Cherp – Calcium homeostasis endoplasmic reticulum protein, Rattus norvegicus

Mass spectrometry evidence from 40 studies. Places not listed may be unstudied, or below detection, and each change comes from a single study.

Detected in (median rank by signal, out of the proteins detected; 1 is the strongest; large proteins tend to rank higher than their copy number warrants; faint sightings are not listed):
- heart primordium: #1100 of 7200 (1 study)
- R28 cells: #900 of 4200 (1 study)
- primitive heart tube: #1200 of 7100 (1 study)
- INS-1 cells: #1200 of 5000 (1 study)
- thymus: #1100 of 3800 (1 study)
- RCS cells: #1200 of 3400 (1 study)
- neurointermediate lobe of pituitary: #1800 of 7400 (2 studies, 1800 to 1900)
- astrocytes: #1400 of 3700 (1 study)
- atrial cardiomyocytes: #1600 of 4400 (1 study)
- testis: #1900 of 5600 (1 study)
- cardiomyocytes: #2000 of 4700 (2 studies, 1500 to 2400)
- INS-1E cells: #2300 of 6300 (2 studies, 1700 to 2900)
- NR8383 cells: #2300 of 6000 (1 study)
- bone marrow mesenchymal stromal cells: #2600 of 7300 (1 study)
- cortical neurons: #2300 of 4700 (1 study)
- PC12 cells: #2100 of 3600 (1 study)
- medial prefrontal cortex: #2400 of 4500 (1 study)
- heart: #2900 of 6400 (3 studies, 2700 to 4200)
- kidney: #3100 of 7300 (3 studies, 2500 to 3300)
- liver: #2800 of 5900 (2 studies, 2800 to 2900)
- hippocampus: #3100 of 6800 (4 studies, 1900 to 3200)
- lung: #3300 of 7600 (2 studies, 2600 to 4000)
- frontal cortex: #3100 of 6700 (1 study)
- oligodendrocyte precursor cells: #2300 of 3400 (1 study)
- prostate: #2600 of 3900 (1 study)
- spermatids: #2700 of 4200 (1 study)
- brain: #3400 of 6100 (2 studies, 2500 to 4200)
- spermatocytes: #2900 of 4300 (1 study)
- nucleus accumbens: #3400 of 5900 (2 studies, 2700 to 4000)
- glomerulus: #3500 of 6200 (1 study)
- cultured neuronal cells: #3600 of 6300 (1 study)
- cerebellum molecular layer: #3300 of 5100 (1 study)
- kidney tubules: #3600 of 5900 (1 study)
- medial amygdala: #3100 of 4500 (1 study)

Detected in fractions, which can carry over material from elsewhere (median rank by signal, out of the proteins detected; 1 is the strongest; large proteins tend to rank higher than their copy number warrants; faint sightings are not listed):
- INS-1E cells, nucleus: #460 of 9300 (1 study)

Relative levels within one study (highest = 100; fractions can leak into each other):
- testis 100, kidney 65, lung 58
- fractions of INS-1E cells: nucleus 100, whole 6, membranes 3, cytoplasm 1

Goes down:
- angiotumoroids of primary rat breast tumor cells co-cultured with adipose-derived microvascular fragments in low-attachment culture vs spheroids of rat adipose-derived microvascular fragments grown in low-attachment culture | angiotumoroid (tumor cells plus microvascular fragments) vs microvascular fragment spheroid | 1.8x (n=4)

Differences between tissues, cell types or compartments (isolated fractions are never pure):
- femoral bone tissue of rats | defect callus with scaffold vs contralateral bone, diabetic rats, 21 days | 1.5x lower (n=4)
- Rattus norvegicus INS-1E cells | cytoplasm vs total lysate | 10x lower (n=3)
- Rattus norvegicus INS-1E cells | membrane fraction vs total lysate | 2.8x lower (n=3)
- Rattus norvegicus INS-1E cells | nucleus vs total lysate | 16x higher (n=3)
- Rattus norvegicus | testis vs kidney | 1.5x higher (n=4)